Xenopus tropicalis tkt MGC107778 protein

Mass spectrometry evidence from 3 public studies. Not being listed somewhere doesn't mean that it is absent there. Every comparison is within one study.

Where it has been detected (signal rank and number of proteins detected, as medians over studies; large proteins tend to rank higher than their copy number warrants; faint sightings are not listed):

- toe tip with claw  rank 73 of 2100 (1 study)
- toe tip  rank 81 of 2300 (1 study)
- back skin  rank 130 of 2100 (1 study)
- embryo  rank 440 of 1900 (1 study)

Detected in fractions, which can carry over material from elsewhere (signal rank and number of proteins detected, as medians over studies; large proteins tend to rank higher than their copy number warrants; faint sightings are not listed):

- skin, stratum corneum  rank 74 of 1200 (1 study)